== Chlamydomonas reinhardtii CHLRE_06g299000v5 (Uncharacterized protein) ==

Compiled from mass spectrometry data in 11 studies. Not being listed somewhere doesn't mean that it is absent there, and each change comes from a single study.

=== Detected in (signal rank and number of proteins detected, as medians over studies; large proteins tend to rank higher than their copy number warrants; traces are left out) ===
cultured cells	no. 920 of 2600 (9 studies, middle half 630 to 1400)

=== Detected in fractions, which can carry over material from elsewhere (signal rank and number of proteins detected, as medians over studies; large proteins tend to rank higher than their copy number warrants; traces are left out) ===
culture medium	no. 94 of 450 (1 study)

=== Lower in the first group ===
very low CO2 (24 h) vs high CO2, in wild type [Chlamydomonas reinhardtii CC-4349 cells grown photoautotrophically]: 2.2x (n=6)

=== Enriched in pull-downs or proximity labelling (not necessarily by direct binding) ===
uL5c-HA pull-down vs untagged control, both at 25 °C [anti-HA pull-downs of plastid ribosomes (uL5c-HA) from Chlamydomonas reinhardtii CC-1690 cells vs anti-HA pull-downs from Chlamydomonas reinhardtii CC-1690 cells without HA-tagged protein]: 9.6x (n=3)
uL5c-HA pull-down vs untagged control, both after 15 min at 40 °C [anti-HA pull-downs of plastid ribosomes (uL5c-HA) from Chlamydomonas reinhardtii CC-1690 cells vs anti-HA pull-downs from Chlamydomonas reinhardtii CC-1690 cells without HA-tagged protein]: 15x (n=3)
uL5c-HA pull-down vs untagged control, both after 180 min at 40 °C [anti-HA pull-downs of plastid ribosomes (uL5c-HA) from Chlamydomonas reinhardtii CC-1690 cells vs anti-HA pull-downs from Chlamydomonas reinhardtii CC-1690 cells without HA-tagged protein]: 21x (n=3)